== Tymp (Thymidine phosphorylase), Mus musculus ==

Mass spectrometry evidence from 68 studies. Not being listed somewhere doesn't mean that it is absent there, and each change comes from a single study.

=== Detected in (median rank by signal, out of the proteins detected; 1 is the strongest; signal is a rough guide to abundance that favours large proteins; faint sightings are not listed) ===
  hepatocytes; #1900 of 5800 (2 studies, 1300 to 2500)
  jejunum; #2100 of 5400 (3 studies, 430 to 6500)
  liver; #2200 of 5100 (60 studies, middle half 1600 to 2900)
  primary hepatocytes; #2500 of 4900 (2 studies)
  kidney; #6400 of 11000 (1 study)
  brain; #6600 of 11000 (1 study)

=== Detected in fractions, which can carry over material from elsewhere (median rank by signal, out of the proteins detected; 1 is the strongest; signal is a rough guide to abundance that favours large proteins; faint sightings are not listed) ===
  liver, post-nuclear supernatant; #1100 of 3800 (1 study)

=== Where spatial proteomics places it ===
  cytoplasm; liver

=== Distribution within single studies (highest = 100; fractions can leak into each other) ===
  liver 100, kidney 17, brain 17

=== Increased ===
  NPLC0393 vs no NPLC0393, both with CCl4 — liver of male C57BL/6 mice — 1.6x (n=3)
  high-fat diet vs chow diet, both vehicle-treated — liver tissue of adult male C57BL/6N mice on a high-fat diet vs liver tissue of adult male C57BL/6N mice on a chow diet — 2.4x (n=3)
  24 h 2D culture of primary hepatocytes vs whole liver — primary hepatocytes isolated from liver of adult male C57BL/6NTac mice and 2D-cultured vs liver of adult male C57BL/6NTac mice — 1.7x (n=8)

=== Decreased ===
  CCl4 vs olive oil control — liver of male C57BL/6 mice — 1.4x (n=3)
  4 weeks vs 1 week of age — liver of C57BL/6J mice — 2.5x (n=10)
  hepatocyte Tsc1 knockout vs wild type — livers of adult female mice after 24 h fasting — 2.1x (n=4)
  hepatocyte Tsc1 knockout with RagA GTP vs wild type — livers of adult female mice after 24 h fasting — 2.7x (n=4)
  long-acting glucagon analogue vs vehicle, chow diet — liver of mice — 1.6x (n=4)
  anti-IL-17RA antibody vs vehicle gel, both with imiquimod — back skin of adult mice — 1.6x (n=6)

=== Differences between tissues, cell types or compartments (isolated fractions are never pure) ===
  kidney vs liver, ZT10 — Mus musculus nuclear extract — quantified only in Liver ZT10 (n=3)
  liver vs brain — Mus musculus — 5.9x higher (n=2)
  lung vs liver, ZT10 — Mus musculus nuclear extract — quantified only in Liver ZT10 (n=3)

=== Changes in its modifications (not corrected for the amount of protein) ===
  T6 phosphorylation (Q99N42): long-acting glucagon analogue vs vehicle, chow diet — liver of mice — 2.6x lower (n=4)